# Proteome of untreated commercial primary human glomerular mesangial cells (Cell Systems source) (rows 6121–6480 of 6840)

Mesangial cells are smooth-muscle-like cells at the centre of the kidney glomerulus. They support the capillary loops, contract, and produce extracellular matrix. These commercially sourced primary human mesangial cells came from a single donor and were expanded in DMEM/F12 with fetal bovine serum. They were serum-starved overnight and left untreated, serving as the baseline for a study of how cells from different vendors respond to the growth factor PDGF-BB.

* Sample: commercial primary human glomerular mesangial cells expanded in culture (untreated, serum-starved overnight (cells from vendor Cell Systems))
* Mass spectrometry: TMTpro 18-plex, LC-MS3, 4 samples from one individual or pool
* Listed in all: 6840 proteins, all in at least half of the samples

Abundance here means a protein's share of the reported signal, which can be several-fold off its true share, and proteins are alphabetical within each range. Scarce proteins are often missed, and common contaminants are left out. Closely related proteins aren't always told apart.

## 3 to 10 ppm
* AAR2
* ABAT
* ACSL5
* ACTR3B
* AGPAT1
* AGPAT2
* AGTPBP1
* AJUBA
* AKT1S1
* ALG9
* ALKBH8
* AMACR
* AMFR
* AMMECR1L
* ANAPC2
* ANGPTL2
* AP1G2
* APCDD1L
* ARL6IP1
* ARVCF
* ASB1
* ATG2A
* ATP6AP2
* ATP6V0D1
* ATP8B1
* ATP8B2
* ATRIP
* ATXN1L
* AURKA
* BBS2
* BLZF1
* BMI1
* BRD3
* BTN3A1
* C18orf21
* C1orf52
* C2CD2L
* C5orf22
* CANT1
* CAPN15
* CASP9
* CCDC174
* CCNA2
* CCNB1
* CCNB2
* CCNL2
* CCNT2
* CD58
* CDAN1
* CDC26
* CDC42EP5
* CDCP1
* CDK2AP1
* CDK5RAP1
* CEP192
* CETN3
* CHD1
* CIC
* CKAP2L
* CLTCL1
* CMTM3
* CNOT6L
* COQ8B
* CPEB2
* CPEB4
* CPXM2
* CRADD
* CRIPT
* CSNK1G2
* CSNK1G3
* CYP1B1
* CYTH1
* DCLK1
* DDX11L8
* DDX19B
* DEDD
* DENND5A
* DENND6A
* DKK3
* DNAJC6
* DPM3
* DUSP22
* DVL2
* DYNC2I2
* EEF1A2
* EFS
* ELP5
* ENC1
* ESCO2
* ESS2
* ETS1
* F8
* FADD
* FAM111A
* FAM120C
* FAM13B
* FAM241A
* FAM43A
* FAM89B
* FAM98C
* FANCD2
* FBLN5
* FBXO45
* FERMT1
* FGF1
* FHIP1B
* FMNL1
* FPGS
* FRA10AC1
* FURIN
* FUT11
* GADD45GIP1
* GBP3
* GCFC2
* GFER
* GIGYF1
* GLCE
* GLMP
* GMNN
* GNPTAB
* GPRASP2
* GPRC5A
* GPSM2
* HABP4
* HDGFL3
* HERPUD1
* HHIP
* HMGA2
* HPS1
* HSP90AB2P
* HSPA1L
* HTRA2
* ICE1
* IFT46
* IGFBP2
* ING3
* IPP
* IQSEC2
* JMJD6
* JMY
* JTB
* JUNB
* KCTD15
* KCTD18
* KDM5B
* KDM6A
* KLHL29
* KMT2A
* KMT2D
* LAMTOR3
* LARP1B
* LDB3
* LENG1
* LENG8
* LIMS4
* LRCH4
* LRP6
* LRRC1
* LRRC14
* LY6K
* LYSMD2
* MAGI1
* MAGI2
* MAGI3
* MAOA
* MAP3K2
* MAP3K3
* MAP3K6
* MAP4K2
* MAPK11
* MAZ
* MBD3
* MBOAT2
* MCC
* MDK
* MEGF8
* MELTF
* METTL1
* METTL18
* MFF
* MGA
* MGAT5
* MGME1
* MICA
* MICU3
* MIGA2
* MKRN1
* MLX
* MLXIP
* MLYCD
* MND1
* MRFAP1
* MRPL32
* MRPL43
* MSANTD2
* MT2A
* MTERF4
* MTO1
* MYL9
* MYO9A
* NABP1
* NARF
* NCAPD3
* NCAPH2
* NCOA4
* NDEL1
* NDUFB4
* NEDD9
* NEO1
* NKIRAS1
* NLRP1
* NOCT
* NPHP4
* NPM3
* NPR3
* NR2C1
* NSUN4
* NUAK1
* NUDT1
* NUDT11
* NUDT19
* NUDT4B
* ORC4
* ORMDL3
* PALM
* PANK2
* PCGF2
* PDCL
* PDGFB
* PGAP6
* PHRF1
* PJA2
* PLCD4
* PLEK2
* PNMA2
* POLG
* POLR3K
* POMGNT1
* POTEKP
* PPP2R2D
* PPP3CC
* PRDM2
* PRKAB1
* PRMT7
* PRR5
* PRUNE1
* PSEN1
* R3HCC1
* RAB11B
* RAB43
* RASSF7
* RAVER2
* RBMXL1
* RFWD3
* RGMB
* RGPD5
* RGS4
* RLF
* RNF146
* RNF149
* RNF170
* ROR1
* RPL26
* RPP25L
* RXYLT1
* SAC3D1
* SAMSN1
* SCAP
* SCARF2
* SENP1
* SGPP1
* SGSH
* SHKBP1
* SHOX2
* SIGMAR1
* SIK2
* SLC12A9
* SLC14A1
* SLC20A1
* SLC25A32
* SLC35G2
* SLC38A2
* SLC38A9
* SLC41A3
* SLC5A6
* SMG9
* SNAPC4
* SNX16
* SOAT1
* SPAG1
* SPAG5
* SPATA18
* SPATA2L
* SPTY2D1
* SRD5A3
* SRSF11
* STK11
* STK35
* STRIP2
* STX10
* SUCO
* SUFU
* SUSD5
* SYT11
* SYTL4
* TACC3
* TBC1D12
* TCEANC2
* TCF7L2
* TDP2
* TERF2IP
* TFAP2C
* TFCP2
* TFPI2
* TGFB2
* THNSL1
* THTPA
* TMEM143
* TMEM168
* TMEM200A
* TMEM67
* TMPPE
* TNFRSF10D
* TOPBP1
* TPST2
* TRIM46
* TRPT1
* TSHZ3
* TST
* TTC21B
* TUBB4A
* UBAC1
* UBE2T
* UBP1
* UBTD2
* UCKL1
* ULK1
* UPF3A
* USP20
* USP28
* USP9Y
* UXS1
* VEPH1
* WDR54
* XPC
* XPR1
* YRDC
* ZBTB21
* ZBTB33
* ZFAND2B
* ZFYVE27
* ZHX3
* ZKSCAN4
* ZKSCAN8
* ZMAT3
* ZNF25
* ZNF574
* ZNF594
* ZNF609
* ZSCAN26